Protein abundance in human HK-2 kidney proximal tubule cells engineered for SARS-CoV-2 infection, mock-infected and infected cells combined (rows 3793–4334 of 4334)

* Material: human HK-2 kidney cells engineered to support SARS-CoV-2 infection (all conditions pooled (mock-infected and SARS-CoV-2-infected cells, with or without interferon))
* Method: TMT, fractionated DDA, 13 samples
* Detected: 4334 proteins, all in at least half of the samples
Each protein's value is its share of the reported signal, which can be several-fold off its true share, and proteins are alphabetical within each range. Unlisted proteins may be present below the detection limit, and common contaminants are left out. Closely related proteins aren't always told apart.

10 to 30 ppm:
* DDI2 Protein DDI1 homolog 2
* EHMT1 Histone-lysine N-methyltransferase EHMT1
* ERAL1 GTPase Era, mitochondrial
* LRCH3 DISP complex protein LRCH3
* MLST8 Target of rapamycin complex subunit LST8
* MPG DNA-3-methyladenine glycosylase
* PRXL2A Peroxiredoxin-like 2A
* RDH13 Retinol dehydrogenase 13
* SLC27A4 Long-chain fatty acid transport protein 4
* TREX1 Three-prime repair exonuclease 1
* UBE2Q1 Ubiquitin-conjugating enzyme E2 Q1
* USP24 Ubiquitin carboxyl-terminal hydrolase 24
* VPS53 Vacuolar protein sorting-associated protein 53 homolog

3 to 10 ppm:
* AAR2 Protein AAR2 homolog
* AATF Protein AATF
* ABCB7 Iron-sulfur clusters transporter ABCB7, mitochondrial
* ABRACL Costars family protein ABRACL
* ACAA1 3-ketoacyl-CoA thiolase, peroxisomal
* ACADSB Short/branched chain specific acyl-CoA dehydrogenase, mitochondrial
* ACOT8 Acyl-coenzyme A thioesterase 8
* ACP2 Lysosomal acid phosphatase
* ADPGK ADP-dependent glucokinase
* AFAP1 Actin filament-associated protein 1
* AFG1L AFG1-like ATPase
* AFG2B ATPase family gene 2 protein homolog B
* AGFG2 Arf-GAP domain and FG repeat-containing protein 2
* AKT2 RAC-beta serine/threonine-protein kinase
* AMFR E3 ubiquitin-protein ligase AMFR
* ANAPC1 Anaphase-promoting complex subunit 1
* ANAPC5 Anaphase-promoting complex subunit 5
* ANKRD54 Ankyrin repeat domain-containing protein 54
* ANO10 Anoctamin-10
* AP1G2 AP-1 complex subunit gamma-like 2
* APPL1 DCC-interacting protein 13-alpha
* ARAP1 Arf-GAP with Rho-GAP domain, ANK repeat and PH domain-containing protein 1
* ARHGAP27 Rho GTPase-activating protein 27
* ARID3A AT-rich interactive domain-containing protein 3A
* ARK2N Protein ARK2N
* ARMCX1 Armadillo repeat-containing X-linked protein 1
* ASPSCR1 Tether containing UBX domain for GLUT4
* ATAT1 Alpha-tubulin N-acetyltransferase 1
* ATG4B Cysteine protease ATG4B
* ATG7 Ubiquitin-like modifier-activating enzyme ATG7
* ATP11C Phospholipid-transporting ATPase IG
* B3GAT3/B3GAT2 Galactosylgalactosylxylosylprotein 3-beta-glucuronosyltransferase 3
* BACH1 Transcription regulator protein BACH1
* BAG5 BAG family molecular chaperone regulator 5
* BAZ2A Bromodomain adjacent to zinc finger domain protein 2A
* BCL2L13 Bcl-2-like protein 13
* BCLAF3 BCLAF1 and THRAP3 family member 3
* BIRC6 Dual E2 ubiquitin-conjugating enzyme/E3 ubiquitin-protein ligase BIRC6
* BMP2K BMP-2-inducible protein kinase
* BRAT1 Integrator complex assembly factor BRAT1
* BRCC3 Lys-63-specific deubiquitinase BRCC36
* C14orf119 Uncharacterized protein C14orf119
* C1orf122 Uncharacterized protein C1orf122
* C2orf49 Ashwin
* CALCOCO1 Calcium-binding and coiled-coil domain-containing protein 1
* CAMK4 Calcium/calmodulin-dependent protein kinase type IV
* CARMIL2 Capping protein, Arp2/3 and myosin-I linker protein 2
* CASP10 Caspase-10
* CBX4 E3 SUMO-protein ligase CBX4
* CCDC137 Coiled-coil domain-containing protein 137
* CCDC59 Thyroid transcription factor 1-associated protein 26
* CCDC71L Coiled-coil domain-containing protein 71L
* CCDC8 Coiled-coil domain-containing protein 8
* CCDC88A Girdin
* CCDC9 Coiled-coil domain-containing protein 9
* CCNK Cyclin-K
* CD46 Membrane cofactor protein
* CD82 CD82 antigen
* CDC16 Cell division cycle protein 16 homolog
* CDC25B M-phase inducer phosphatase 2
* CDK5RAP3 CDK5 regulatory subunit-associated protein 3
* CDK9 Cyclin-dependent kinase 9
* CDKAL1 Threonylcarbamoyladenosine tRNA methylthiotransferase
* CDYL/CDY1/CDY2A Chromodomain Y-like protein
* CENPT Centromere protein T
* CEP250 Centrosome-associated protein CEP250
* CGNL1 Cingulin-like protein 1
* CHST14 Carbohydrate sulfotransferase 14
* CIAO2A Cytosolic iron-sulfur assembly component 2A
* CIAO3 Cytosolic iron-sulfur assembly component 3
* CIC Protein capicua homolog
* CIZ1 Cip1-interacting zinc finger protein
* CLCN7 H(+)/Cl(-) exchange transporter 7
* CLEC11A C-type lectin domain family 11 member A
* CLK3 Dual specificity protein kinase CLK3
* CLPTM1L Lipid scramblase CLPTM1L
* CNOT10 CCR4-NOT transcription complex subunit 10
* CNTNAP1 Contactin-associated protein 1
* COG2 Conserved oligomeric Golgi complex subunit 2
* COMMD4 COMM domain-containing protein 4
* COQ3 Ubiquinone biosynthesis O-methyltransferase, mitochondrial
* COQ6 Ubiquinone biosynthesis monooxygenase COQ6, mitochondrial
* CRYBG3 Very large A-kinase anchor protein
* CSF1 Macrophage colony-stimulating factor 1
* CSNK1G2 Casein kinase I isoform gamma-2
* CTHRC1 Collagen triple helix repeat-containing protein 1
* CTIF CBP80/20-dependent translation initiation factor
* CTSL/CTSL3P Procathepsin L
* CXXC1 CXXC-type zinc finger protein 1
* CYB5R4 Cytochrome b5 reductase 4
* DCAF11 DDB1- and CUL4-associated factor 11
* DCTN6 Dynactin subunit 6
* DDX11L8/DDX11/DDX12P Putative ATP-dependent DNA helicase DDX11-like protein 8
* DDX31 ATP-dependent DNA helicase DDX31
* DDX49 Probable ATP-dependent RNA helicase DDX49
* DENND2B DENN domain-containing protein 2B
* DENND4C DENN domain-containing protein 4C
* DHPS Deoxyhypusine synthase
* DHX29 ATP-dependent RNA helicase DHX29
* DHX57 Putative ATP-dependent RNA helicase DHX57
* DMAC2 Distal membrane-arm assembly complex protein 2
* DNPH1 5-hydroxymethyl-dUMP N-hydrolase
* DOCK6 Dedicator of cytokinesis protein 6
* DTL Denticleless protein homolog
* DUS2 tRNA-dihydrouridine(20) synthase [NAD(P)+]-like
* EEFSEC Selenocysteine-specific elongation factor
* EMILIN1 EMILIN-1
* ERO1B ERO1-like protein beta
* EVPL Envoplakin
* EXOC2 Exocyst complex component 2
* EXOC4 Exocyst complex component 4
* FAM111A Serine protease FAM111A
* FAM20B Glycosaminoglycan xylosylkinase
* FASTKD5 FAST kinase domain-containing protein 5, mitochondrial
* FBN2 Fibrillin-2
* FBXL18 F-box/LRR-repeat protein 18
* FBXO7 F-box only protein 7
* FCHSD1 F-BAR and double SH3 domains protein 1
* FGD6 FYVE, RhoGEF and PH domain-containing protein 6
* FHIP2A FHF complex subunit HOOK interacting protein 2A
* FMNL3 Formin-like protein 3
* GAA Lysosomal alpha-glucosidase
* GABPA GA-binding protein alpha chain
* GALNT1 Polypeptide N-acetylgalactosaminyltransferase 1
* GATAD1 GATA zinc finger domain-containing protein 1
* GCA Grancalcin
* GGA3 ADP-ribosylation factor-binding protein GGA3
* GK2/GK3/GK Glycerol kinase 2
* GLIPR1 Glioma pathogenesis-related protein 1
* GMEB2 Glucocorticoid modulatory element-binding protein 2
* GMIP GEM-interacting protein
* GPATCH11 G patch domain-containing protein 11
* GPR107 Protein GPR107
* GRK3/GRK2 G protein-coupled receptor kinase 3
* GSDME Gasdermin-E
* GTF3A Transcription factor IIIA
* HACL1 2-hydroxyacyl-CoA lyase 1
* HEATR1 HEAT repeat-containing protein 1
* HEATR5B HEAT repeat-containing protein 5B
* HIRA Protein HIRA
* HMOX1 Heme oxygenase 1
* HSCB Iron-sulfur cluster co-chaperone protein HscB
* HSD17B11 Estradiol 17-beta-dehydrogenase 11
* HSD17B8 (3R)-3-hydroxyacyl-CoA dehydrogenase
* HSF1 Heat shock factor protein 1
* IFT22 Intraflagellar transport protein 22 homolog
* ING1 Inhibitor of growth protein 1
* INTS1 Integrator complex subunit 1
* INTS11 Integrator complex subunit 11
* INTS13 Integrator complex subunit 13
* INTS14 Integrator complex subunit 14
* IP6K1 Inositol hexakisphosphate kinase 1
* IQGAP3 Ras GTPase-activating-like protein IQGAP3
* IQSEC1/IQSEC2 IQ motif and SEC7 domain-containing protein 1
* IRS1 Insulin receptor substrate 1
* ISG15 Ubiquitin-like protein ISG15
* ITGA5 Integrin alpha-5
* ITPR3 Inositol 1,4,5-trisphosphate-gated calcium channel ITPR3
* JCAD Junctional cadherin 5-associated protein
* KATNA1 Katanin p60 ATPase-containing subunit A1
* KIF13B Kinesin-like protein KIF13B
* KLHDC2 Kelch domain-containing protein 2
* KNTC1 Kinetochore-associated protein 1
* KRI1 Protein KRI1 homolog
* KYAT1 Kynurenine--oxoglutarate transaminase 1
* LAMTOR5 Ragulator complex protein LAMTOR5
* LANCL2 LanC-like protein 2
* LARP1B La-related protein 1B
* LARP6 La-related protein 6
* LCLAT1 Lysocardiolipin acyltransferase 1
* LENG8 Leukocyte receptor cluster member 8
* LIMD1/WTIP/AJUBA LIM domain-containing protein 1
* LIN28A/LIN28B Protein lin-28 homolog A
* LONP2 Lon protease homolog 2, peroxisomal
* LPGAT1 Acyl-CoA:lysophosphatidylglycerol acyltransferase 1
* LRBA Lipopolysaccharide-responsive and beige-like anchor protein
* LRRC8E Volume-regulated anion channel subunit LRRC8E
* LTBP2 Latent-transforming growth factor beta-binding protein 2
* MAEA E3 ubiquitin-protein transferase MAEA
* MAP7/CPLX2 Ensconsin
* MBNL2 Muscleblind-like protein 2
* MECR Enoyl-[acyl-carrier-protein] reductase, mitochondrial
* MED11 Mediator of RNA polymerase II transcription subunit 11
* MED14 Mediator of RNA polymerase II transcription subunit 14
* MED22 Mediator of RNA polymerase II transcription subunit 22
* MED24 Mediator of RNA polymerase II transcription subunit 24
* METTL16 RNA N(6)-adenosine-methyltransferase METTL16
* MFN1 Mitofusin-1
* MIA2/CTAGE1 Melanoma inhibitory activity protein 2
* MICU2 Calcium uptake protein 2, mitochondrial
* MLKL Mixed lineage kinase domain-like protein
* MORF4L1 Mortality factor 4-like protein 1
* MRC2 C-type mannose receptor 2
* MRGBP MRG/MORF4L-binding protein
* MRPL14 Large ribosomal subunit protein uL14m
* MRPL41 Large ribosomal subunit protein mL41
* MRPL55 Large ribosomal subunit protein mL55
* MRPS16 Small ribosomal subunit protein bS16m
* MRPS2 Small ribosomal subunit protein uS2m
* MRTFB/MRTFA/MYOCD Myocardin-related transcription factor B
* MTA3 Metastasis-associated protein MTA3
* MTCL1 Microtubule cross-linking factor 1
* MTF2 Metal-response element-binding transcription factor 2
* MTFR1 Mitochondrial fission regulator 1
* MTMR1 Phosphatidylinositol-3-phosphate phosphatase MTMR1
* MTMR12 Myotubularin-related protein 12
* MTMR3 Phosphatidylinositol-3,5-bisphosphate 3-phosphatase MTMR3
* MTMR6 Phosphatidylinositol-3,5-bisphosphate 3-phosphatase MTMR6
* MTOR Serine/threonine-protein kinase mTOR
* MTRR Methionine synthase reductase
* MVB12A Multivesicular body subunit 12A
* MYCBP2 E3 ubiquitin-protein ligase MYCBP2
* MYO5A Unconventional myosin-Va
* NAA38 N-alpha-acetyltransferase 38, NatC auxiliary subunit
* NAA40 N-alpha-acetyltransferase 40
* NACC1 Nucleus accumbens-associated protein 1
* NCAPG2 Condensin-2 complex subunit G2
* NCK2 Cytoplasmic protein NCK2
* NCKIPSD NCK-interacting protein with SH3 domain
* NDC1 Nucleoporin NDC1
* NDUFA6 NADH dehydrogenase [ubiquinone] 1 alpha subcomplex subunit 6
* NFS1 Cysteine desulfurase
* NHS Actin remodeling regulator NHS
* NHSL1 NHS-like protein 1
* NID1 Nidogen-1
* NMNAT1 Nicotinamide/nicotinic acid mononucleotide adenylyltransferase 1
* NPEPL1 Probable aminopeptidase NPEPL1
* NUDT2 Bis(5'-nucleosyl)-tetraphosphatase [asymmetrical]
* NUP160 Nuclear pore complex protein Nup160
* NUP188 Nucleoporin NUP188
* NUP85 Nuclear pore complex protein Nup85
* NUSAP1 Nucleolar and spindle-associated protein 1
* ODAPH Odontogenesis associated phosphoprotein
* OSBPL11 Oxysterol-binding protein-related protein 11
* OTUB2 Ubiquitin thioesterase OTUB2
* OTUD4 OTU domain-containing protein 4
* OXA1L Mitochondrial inner membrane protein OXA1L
* P3H4 Endoplasmic reticulum protein SC65
* PARP14 Protein mono-ADP-ribosyltransferase PARP14
* PCLAF PCNA-associated factor
* PDHX Pyruvate dehydrogenase protein X component, mitochondrial
* PFKFB4 6-phosphofructo-2-kinase/fructose-2,6-bisphosphatase 4
* PGM2L1 Glucose 1,6-bisphosphate synthase
* PHC2/PHC3 Polyhomeotic-like protein 2
* PHF21A PHD finger protein 21A
* PIGS GPI-anchor transamidase component PIGS
* PIR Pirin
* PITHD1 PITH domain-containing protein 1
* PKN1 Serine/threonine-protein kinase N1
* PLAUR Urokinase plasminogen activator surface receptor
* PLK1 Serine/threonine-protein kinase PLK1
* POLE3 DNA polymerase epsilon subunit 3
* POLR1A DNA-directed RNA polymerase I subunit RPA1
* POLR2F DNA-directed RNA polymerases I, II, and III subunit RPABC2
* POLR3A DNA-directed RNA polymerase III subunit RPC1
* PPP1R21 Protein phosphatase 1 regulatory subunit 21
* PPP1R3G Protein phosphatase 1 regulatory subunit 3G
* PPWD1 Peptidylprolyl isomerase domain and WD repeat-containing protein 1
* PRPF38B Pre-mRNA-splicing factor 38B
* PRPF39 Pre-mRNA-processing factor 39
* PTPN14 Tyrosine-protein phosphatase non-receptor type 14
* PYCARD Apoptosis-associated speck-like protein containing a CARD
* QRSL1 Glutamyl-tRNA(Gln) amidotransferase subunit A, mitochondrial
* QTRT2 Queuine tRNA-ribosyltransferase accessory subunit 2
* R3HCC1 R3H and coiled-coil domain-containing protein 1
* RAB23 Ras-related protein Rab-23
* RAB34 Ras-related protein Rab-34
* RAB5B Ras-related protein Rab-5B
* RABEP2 Rab GTPase-binding effector protein 2
* RABIF Guanine nucleotide exchange factor MSS4
* RABL6 Rab-like protein 6
* RAD23A UV excision repair protein RAD23 homolog A
* RANBP17 Ran-binding protein 17
* RASA1 Ras GTPase-activating protein 1
* RBFOX1 RNA binding protein fox-1 homolog 1
* RBIS Ribosomal biogenesis factor
* RBM15B Putative RNA-binding protein 15B
* RBM19 Probable RNA-binding protein 19
* RBM45 RNA-binding protein 45
* RBM47/RBM46 RNA-binding protein 47
* RBM7 RNA-binding protein 7
* RBMX2 RNA-binding motif protein, X-linked 2
* RBPJ Recombining binding protein suppressor of hairless
* RCC1L RCC1-like G exchanging factor-like protein
* RCHY1 RING finger and CHY zinc finger domain-containing protein 1
* RDH14 Retinol dehydrogenase 14
* RECQL5 ATP-dependent DNA helicase Q5
* REL Proto-oncogene c-Rel
* RELCH RAB11-binding protein RELCH
* RER1 Protein RER1
* RFTN1 Raftlin
* RHOT1 Mitochondrial Rho GTPase 1
* RIOK3 Serine/threonine-protein kinase RIO3
* RMDN3 Regulator of microtubule dynamics protein 3
* RNF25 E3 ubiquitin-protein ligase RNF25
* RNF5 E3 ubiquitin-protein ligase RNF5
* RPP25L Ribonuclease P protein subunit p25-like protein
* RPRD2 Regulation of nuclear pre-mRNA domain-containing protein 2
* RPS6KA4 Ribosomal protein S6 kinase alpha-4
* RPS6KA5 Ribosomal protein S6 kinase alpha-5
* RPUSD2 Pseudouridylate synthase RPUSD2
* RRAS2 Ras-related protein R-Ras2
* RREB1 Ras-responsive element-binding protein 1
* RRP7A Ribosomal RNA-processing protein 7 homolog A
* RSBN1L Lysine-specific demethylase RSBN1L
* RSL24D1 Probable ribosome biogenesis protein RLP24
* RUNX1 Runt-related transcription factor 1
* SAMHD1 Deoxynucleoside triphosphate triphosphohydrolase SAMHD1
* SCAF1 Splicing factor, arginine/serine-rich 19
* SCAMP3 Secretory carrier-associated membrane protein 3
* SCARF1 Scavenger receptor class F member 1
* SCRN2 Secernin-2
* SEC11A Signal peptidase complex catalytic subunit SEC11A
* SENP2 Sentrin-specific protease 2
* SETD2 Histone-lysine N-methyltransferase SETD2
* SETDB1 Histone-lysine N-methyltransferase SETDB1
* SHCBP1 SHC SH2 domain-binding protein 1
* SHFL Shiftless antiviral inhibitor of ribosomal frameshifting protein
* SLC16A3 Monocarboxylate transporter 4
* SMARCAL1 SWI/SNF-related matrix-associated actin-dependent regulator of chromatin subfamily A-like protein 1
* SMARCD2 SWI/SNF-related matrix-associated actin-dependent regulator of chromatin subfamily D member 2
* SMC6 Structural maintenance of chromosomes protein 6
* SMG9 Nonsense-mediated mRNA decay factor SMG9
* SMIM12 Small integral membrane protein 12
* SMOX Spermine oxidase
* SMURF2 E3 ubiquitin-protein ligase SMURF2
* SMYD3 Histone-lysine N-methyltransferase SMYD3
* SNX15 Sorting nexin-15
* SNX16 Sorting nexin-16
* SP3 Transcription factor Sp3
* SPC25 Kinetochore protein Spc25
* SPRYD7 SPRY domain-containing protein 7
* STX17 Syntaxin-17
* SUDS3 Sin3 histone deacetylase corepressor complex component SDS3
* SUMF1 Formylglycine-generating enzyme
* TAF9B/TAF9 Transcription initiation factor TFIID subunit 9B
* TANC2 Protein TANC2
* TAOK3 Serine/threonine-protein kinase TAO3
* TBC1D2 TBC1 domain family member 2A
* TBC1D4 TBC1 domain family member 4
* TBC1D5 TBC1 domain family member 5
* TDP1 Tyrosyl-DNA phosphodiesterase 1
* TDP2 Tyrosyl-DNA phosphodiesterase 2
* TEX30 Testis-expressed protein 30
* TFB2M Dimethyladenosine transferase 2, mitochondrial
* TFCP2 Alpha-globin transcription factor CP2
* THEM6 Protein THEM6
* TJAP1 Tight junction-associated protein 1
* TMEM237 Transmembrane protein 237
* TMTC3 Protein O-mannosyl-transferase TMTC3
* TMX4 Thioredoxin-related transmembrane protein 4
* TNS3 Tensin-3
* TP53RK EKC/KEOPS complex subunit TP53RK
* TPBG Trophoblast glycoprotein
* TRA2A Transformer-2 protein homolog alpha
* TRAPPC2/TRAPPC2B Trafficking protein particle complex subunit 2
* TRAPPC8 Trafficking protein particle complex subunit 8
* TRIP11 Thyroid receptor-interacting protein 11
* TRNT1 CCA tRNA nucleotidyltransferase 1, mitochondrial
* TSKU Tsukushi
* TTC5 Tetratricopeptide repeat protein 5
* TUFT1 Tuftelin
* TUT1 Speckle targeted PIP5K1A-regulated poly(A) polymerase
* TXNL4A Thioredoxin-like protein 4A
* UBA52/UBC Ubiquitin-ribosomal protein eL40 fusion protein
* UBAC1 Ubiquitin-associated domain-containing protein 1
* UBQLN4 Ubiquilin-4
* UBR2 E3 ubiquitin-protein ligase UBR2
* UCKL1 Uridine-cytidine kinase-like 1
* UQCC2 Ubiquinol-cytochrome c reductase complex assembly factor 2
* USP16 Ubiquitin carboxyl-terminal hydrolase 16
* USP6NL USP6 N-terminal-like protein
* UTP23 rRNA-processing protein UTP23 homolog
* UTP25 U3 small nucleolar RNA-associated protein 25 homolog
* UTP6 U3 small nucleolar RNA-associated protein 6 homolog
* VAC14 Protein VAC14 homolog
* VAMP7 Vesicle-associated membrane protein 7
* VANGL1 Vang-like protein 1
* VAV2 Guanine nucleotide exchange factor VAV2
* VGF Neurosecretory protein VGF
* VPS16 Vacuolar protein sorting-associated protein 16 homolog
* VPS50 Syndetin
* VPS51 Vacuolar protein sorting-associated protein 51 homolog
* VTI1A Vesicle transport through interaction with t-SNAREs homolog 1A
* WAC WW domain-containing adapter protein with coiled-coil
* WDR13 WD repeat-containing protein 13
* WDR37 WD repeat-containing protein 37
* WDR62 WD repeat-containing protein 62
* WDR81 WD repeat-containing protein 81
* WWC2 Protein WWC2
* XPA DNA repair protein complementing XP-A cells
* XRN1 5'-3' exoribonuclease 1
* YPEL5 Protein yippee-like 5
* ZBTB24 Zinc finger and BTB domain-containing protein 24
* ZEB2/ZEB1 Zinc finger E-box-binding homeobox 2
* ZMIZ1 Zinc finger MIZ domain-containing protein 1
* ZNF24 Zinc finger protein 24
* ZNF281 Zinc finger protein 281
* ZNF346 Zinc finger protein 346
* ZNF362 Zinc finger protein 362
* ZNF532 Zinc finger protein 532
* ZNF574 Zinc finger protein 574
* ZNF593 Zinc finger protein 593
* ZNF608 Zinc finger protein 608
* ZNF628 Zinc finger protein 628
* ZNF668 Zinc finger protein 668
* ZNF689 Zinc finger protein 689
* ZNRF2 E3 ubiquitin-protein ligase ZNRF2
* ZRSR2/ZRSR2P1 U2 small nuclear ribonucleoprotein auxiliary factor 35 kDa subunit-related protein 2

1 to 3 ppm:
* AAAS Aladin
* ACBD5 Acyl-CoA-binding domain-containing protein 5
* ADAM12 Disintegrin and metalloproteinase domain-containing protein 12
* AFF1 AF4/FMR2 family member 1
* AKAP10 A-kinase anchor protein 10, mitochondrial
* ALDH5A1 Succinate-semialdehyde dehydrogenase, mitochondrial
* ALKBH6 Probable RNA/DNA demethylase ALKBH6
* AMOTL2 Angiomotin-like protein 2
* AP1S2 AP-1 complex subunit sigma-2
* APTX Aprataxin
* ATG9A Autophagy-related protein 9A
* CARM1 Histone-arginine methyltransferase CARM1
* CDC42EP3 Cdc42 effector protein 3
* CDK10 Cyclin-dependent kinase 10
* CDK17 Cyclin-dependent kinase 17
* CEP68 Centrosomal protein of 68 kDa
* CHTF18 Chromosome transmission fidelity protein 18 homolog
* CLN6 Ceroid-lipofuscinosis neuronal protein 6
* CNPY4 Protein canopy homolog 4
* DNAAF5 Dynein axonemal assembly factor 5
* DPH2 2-(3-amino-3-carboxypropyl)histidine synthase subunit 2
* DROSHA Ribonuclease 3
* EEF2K Eukaryotic elongation factor 2 kinase
* ELP1 Elongator complex protein 1
* EP300 Histone acetyltransferase p300
* ETV6 Transcription factor ETV6
* FNTA Protein farnesyltransferase/geranylgeranyltransferase type-1 subunit alpha
* GRAMD1A Protein Aster-A
* HARS2 Histidine--tRNA ligase, mitochondrial
* INTS6 Integrator complex subunit 6
* KCTD10 BTB/POZ domain-containing adapter for CUL3-mediated RhoA degradation protein 3
* KIF3A Kinesin-like protein KIF3A
* LGALSL Galectin-related protein
* MED17 Mediator of RNA polymerase II transcription subunit 17
* METTL1 tRNA (guanine-N(7)-)-methyltransferase
* MICALL2 MICAL-like protein 2
* MISP Mitotic interactor and substrate of PLK1
* MPHOSPH8 M-phase phosphoprotein 8
* MTMR14 Phosphatidylinositol-3,5-bisphosphate 3-phosphatase MTMR14
* MVK Mevalonate kinase
* MYBL2 Myb-related protein B
* MYO1D Unconventional myosin-Id
* NCDN Neurochondrin
* NDUFB7 NADH dehydrogenase [ubiquinone] 1 beta subcomplex subunit 7
* NUDT16L1 Tudor-interacting repair regulator protein
* OSBPL10 Oxysterol-binding protein-related protein 10
* OVCA2 Esterase OVCA2
* PCDHA9/PCDHA7 Protocadherin alpha-9
* PCIF1 mRNA (2'-O-methyladenosine-N(6)-)-methyltransferase
* PFKFB2 6-phosphofructo-2-kinase/fructose-2,6-bisphosphatase 2
* PNPLA6 Patatin-like phospholipase domain-containing protein 6
* POLB DNA polymerase beta
* POLRMT DNA-directed RNA polymerase, mitochondrial
* RAB11FIP5 Rab11 family-interacting protein 5
* RAB31 Ras-related protein Rab-31
* RABEPK Rab9 effector protein with kelch motifs
* RABGEF1 Rab5 GDP/GTP exchange factor
* RYR2 Ryanodine receptor 2
* SAP30 Histone deacetylase complex subunit SAP30
* SCARB2 Lysosome membrane protein 2
* SCHIP1/IQCJ-SCHIP1 Schwannomin-interacting protein 1
* SELENOH Selenoprotein H
* SERPINF1 Pigment epithelium-derived factor
* SGSH N-sulphoglucosamine sulphohydrolase
* SHISA2 Protein shisa-2 homolog
* SMC1B Structural maintenance of chromosomes protein 1B
* SQLE Squalene monooxygenase
* SYNRG Synergin gamma
* TARS2 Threonine--tRNA ligase, mitochondrial
* TMEM192 Transmembrane protein 192
* TOM1L2 TOM1-like protein 2
* TRAPPC11 Trafficking protein particle complex subunit 11
* TRIM27 Zinc finger protein RFP
* TRMT2A tRNA (uracil-5-)-methyltransferase homolog A
* TUBGCP3 Gamma-tubulin complex component 3
* TXNDC15 Thioredoxin domain-containing protein 15
* UAP1L1 UDP-N-acetylhexosamine pyrophosphorylase-like protein 1
* VPS11 Vacuolar protein sorting-associated protein 11 homolog
* VPS33A Vacuolar protein sorting-associated protein 33A
* VPS33B Vacuolar protein sorting-associated protein 33B
* VPS36 Vacuolar protein-sorting-associated protein 36
* WDR6 tRNA (34-2'-O)-methyltransferase regulator WDR6
* WDR91 WD repeat-containing protein 91
* WWTR1 WW domain-containing transcription regulator protein 1
* XPO6 Exportin-6
* XXYLT1 Xyloside xylosyltransferase 1
* YBEY Endoribonuclease YbeY
* ZNF414 Zinc finger protein 414
* ZNF93 Zinc finger protein 93

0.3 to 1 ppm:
* ANKRD13A Ankyrin repeat domain-containing protein 13A
* ARL6 ADP-ribosylation factor-like protein 6
* ARMCX2 Armadillo repeat-containing X-linked protein 2
* ASRGL1 Isoaspartyl peptidase/L-asparaginase
* CHM Rab proteins geranylgeranyltransferase component A 1
* DAB2IP Disabled homolog 2-interacting protein
* DENND10P1/DENND10 Putative DENN domain-containing protein 10 B
* EXOC5 Exocyst complex component 5
* KDM2A Lysine-specific demethylase 2A
* MAP4K3 Mitogen-activated protein kinase kinase kinase kinase 3
* NUDT3 Diphosphoinositol polyphosphate phosphohydrolase 1
* POLR2G DNA-directed RNA polymerase II subunit RPB7
* PSMG4 Proteasome assembly chaperone 4
* PTRH1 Peptidyl-tRNA hydrolase
* RLF Zinc finger protein Rlf
* SPDL1 Protein Spindly
* TAB2 TGF-beta-activated kinase 1 and MAP3K7-binding protein 2
* TCEA3 Transcription elongation factor A protein 3
* TDRKH Tudor and KH domain-containing protein
* TINF2 TERF1-interacting nuclear factor 2
* TSR3 18S rRNA aminocarboxypropyltransferase
* VMA12 Vacuolar ATPase assembly protein VMA12
* YJU2 Splicing factor YJU2

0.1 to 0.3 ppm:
* CCDC97 Coiled-coil domain-containing protein 97
* DMXL2/DMXL1 DmX-like protein 2
* TMEM256 Transmembrane protein 256
* TNRC6A Trinucleotide repeat-containing gene 6A protein
* ZBTB8OS Protein archease
* ZNF451 E3 SUMO-protein ligase ZNF451

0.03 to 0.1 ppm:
* IRX6/IRX2/IRX1/… Iroquois-class homeodomain protein IRX-6
* POLR3C DNA-directed RNA polymerase III subunit RPC3